== PC O-18:1_18:1 ==

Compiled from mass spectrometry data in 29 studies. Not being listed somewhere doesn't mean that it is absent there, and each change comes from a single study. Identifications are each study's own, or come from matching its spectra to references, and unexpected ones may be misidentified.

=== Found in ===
MIA PaCa-2 cells (Homo sapiens)	3 studies
blood plasma (Mus musculus)	3 studies
blood plasma (Homo sapiens)	2 studies
PANC-1 cells (Homo sapiens)	2 studies
heart (Mus musculus)	2 studies
right ventricle (Ovis aries)	2 studies
skeletal muscle (Danio rerio)	1 study
HEK293 cells (Homo sapiens)	1 study
tongue (Homo sapiens)	1 study
subcutaneous adipose tissue (Homo sapiens)	1 study
visceral adipose tissue (Homo sapiens)	1 study
superior frontal white matter (Homo sapiens)	1 study
superior parietal white matter (Homo sapiens)	1 study
A375 cells (Homo sapiens)	1 study
A549 cells (Homo sapiens)	1 study
A549 cells (Homo sapiens with Rickettsia parkeri)	1 study
HCT116 spheroids (Homo sapiens)	1 study
HT-29 spheroids (Homo sapiens)	1 study
RCC4 cells (Homo sapiens)	1 study
HT-1080 cells (Homo sapiens)	1 study
brain (Mesocricetus auratus)	1 study
C2C12 cells (Mus musculus)	1 study
testis (Mus musculus)	1 study
embryonic fibroblasts (Mus musculus)	1 study
heart ventricle (Mus musculus)	1 study
CD8+ T cells (Mus musculus)	1 study
bone marrow-derived macrophages (Mus musculus)	1 study
liver (Mus musculus)	1 study
brain (Mus musculus)	1 study
cultured cells (Mycoplasma mycoides)	1 study
optic chiasm (Xenopus laevis)	1 study
optic tectum (Xenopus laevis)	1 study

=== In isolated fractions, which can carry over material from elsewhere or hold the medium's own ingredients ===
kidney cortex, mitochondria (Rattus norvegicus)	1 study

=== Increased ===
human A375 melanoma cells; ranolazine vs no ranolazine, in vemurafenib-resistant cells: 6.8× (n=4)
blood plasma of 26-week-old female mice; alkylglycerol diet vs standard chow, in dilated cardiomyopathy: 7.4× (n=7)
blood plasma of 26-week-old female mice; alkylglycerol diet vs standard chow, in non-transgenic mice: 6.7× (n=11)
blood plasma of 26-week-old male mice; alkylglycerol diet vs standard chow, in dilated cardiomyopathy: 6.2× (n=8)
human HCT 116 colorectal cancer spheroids; cerulenin (IC50, 48 h) vs control: 2× (n=5)
ventricles of 26-week-old female mice; alkylglycerol diet vs standard chow, in dilated cardiomyopathy: 5.3× (n=7)
ventricles of 26-week-old female mice; alkylglycerol diet vs standard chow, in non-transgenic mice: 11× (n=11)
ventricles of 26-week-old male mice; dilated cardiomyopathy vs non-transgenic, both on standard chow: 1.6× (n=7)
ventricles of 26-week-old male mice; alkylglycerol diet vs standard chow, in dilated cardiomyopathy: 4.9× (n=8)
ventricles of 26-week-old male mice; alkylglycerol diet vs standard chow, in non-transgenic mice: 9.5× (n=7)

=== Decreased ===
human A375 melanoma cells; vemurafenib-resistant vs parental: 4× (n=4)
activated OT-I CD8+ T cells from mice expanded in culture; phosphoethanolamine (1 day) vs control medium: 2.6× (n=5)
activated OT-I CD8+ T cells from mice expanded in culture; phosphoethanolamine (3 days) vs control medium: 4.8× (n=5)
activated OT-I CD8+ T cells from mice expanded in culture; phosphoethanolamine (5 days) vs control medium: 4.5× (n=5)